## A0A0A0MRY4 (Spermatogenesis-associated protein 13) in Homo sapiens

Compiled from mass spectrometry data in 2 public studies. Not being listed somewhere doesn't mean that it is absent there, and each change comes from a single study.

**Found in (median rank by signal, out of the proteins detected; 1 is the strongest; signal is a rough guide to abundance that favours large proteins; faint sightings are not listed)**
- MD55A3 cells — rank 4800 of 7700 (1 study)
- iPSC-derived astrocytes (Homo sapiens with JC polyomavirus) — rank 5100 of 7600 (1 study)

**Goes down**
- human MD55A3 melanoma cells; IFNγ (250 U/ml, 48 h) vs untreated: quantified only in Untreated (n=2)